== MPM1 Mitochondrial peculiar membrane protein 1 in Saccharomyces cerevisiae ==

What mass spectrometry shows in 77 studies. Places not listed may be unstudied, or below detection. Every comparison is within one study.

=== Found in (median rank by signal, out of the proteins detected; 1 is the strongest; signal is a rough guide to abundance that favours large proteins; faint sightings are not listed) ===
colonies: #620 of 2500 (1 study)
meiotic cells: #830 of 2600 (1 study)
cultured cells: #1200 of 3300 (62 studies, middle half 790 to 1800)

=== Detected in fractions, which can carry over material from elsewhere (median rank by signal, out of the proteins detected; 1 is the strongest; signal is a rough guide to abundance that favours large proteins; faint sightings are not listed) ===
cultured cells, mitochondria: #220 of 2600 (7 studies, 95 to 710)
cultured cells, nucleus: #610 of 3300 (1 study)

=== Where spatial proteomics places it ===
mitochondrion: yeast cells

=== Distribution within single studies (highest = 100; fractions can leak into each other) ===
fractions of cultured cells: 100 kDa filter retentate 100, 50 kDa filter retentate 26, 30 kDa filter retentate 17
fractions of cultured cells: 3,000 g pellet 100, 1,000 g pellet 100, 6,000 g pellet 26

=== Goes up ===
wild-type Saccharomyces cerevisiae cells grown in SCD medium | tunicamycin (4 h) vs untreated | 2.4x (n=4)
wild-type Saccharomyces cerevisiae cells grown in SCD medium | rpn4 deletion vs wild type, both untreated | 1.8x (n=4)
wild-type Saccharomyces cerevisiae cells grown in SCD medium | tunicamycin (4 h) vs untreated, in rpn4 deletion cells | 1.7x (n=4)
soluble fraction of Saccharomyces cerevisiae cultures | 37 °C for 30 min then recovery at 25 °C vs 25 °C | 5.4x (n=3)
Saccharomyces cerevisiae cells | 42 °C for 60 min vs 25 °C, wild type | 2.2x (n=3)
Saccharomyces cerevisiae cells | 37 °C for 60 min vs 25 °C, wild type | 2.3x (n=3)
Saccharomyces cerevisiae cells | 37 °C for 60 min vs 25 °C, Hsf1-depleted Msn2/4-deleted cells | 2.2x (n=3)
Saccharomyces cerevisiae BY4741 cells | 2 h glycerol at 37°C vs glucose, wild type | 1.9x (n=4)
Saccharomyces cerevisiae cells | ethanol vs glucose as carbon source, wild type | 16x (n=4)
whole cells of Saccharomyces cerevisiae strain BY4741 | oleate vs glucose as carbon source | 1.7x (n=4)
haploid Saccharomyces cerevisiae cells grown in SCD medium | prior heat shock vs no heat shock, 1 h glucose starvation | 1.7x (n=4)
mitochondria isolated from Saccharomyces cerevisiae YPH499 cells | 37 °C vs 23 °C in wild type | 2x (n=4)

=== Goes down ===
Saccharomyces cerevisiae bioethanol strain Ethanol Red grown in anaerobic glucose-limited chemostats | 12 °C vs 30 °C | 6.7x (n=3)
Saccharomyces cerevisiae cells | 2 h recovery vs YPE growth, wild type | 1.9x (n=3)
Saccharomyces cerevisiae BY4741 yeast cells | spe1 deletion vs wild type, both under 6 h nitrogen starvation | 2.3x (n=4)
clarified lysate of Saccharomyces cerevisiae BY4742 cells from log-phase culture | desiccated and rehydrated soluble fraction vs total lysate | 1.6x (n=3)

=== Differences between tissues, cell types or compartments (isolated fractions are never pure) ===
Saccharomyces cerevisiae cells expressing Rtn1 bait grown in SCD complete medium | Rtn1-isolated ER membranes vs whole cell lysate | 1.5x higher (n=3)

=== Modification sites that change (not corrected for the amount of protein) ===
S199 phosphorylation (P40364): Saccharomyces cerevisiae cells grown in synthetic dextrose complete medium | rapamycin for 1 h vs untreated, in npr1 deletion cells | 1.7x higher (n=3)
S199 phosphorylation (P40364): Saccharomyces cerevisiae wild-type cells grown in synthetic dextrose complete medium | nitrogen starvation vs exponential growth, wild type | 2.1x lower (n=6)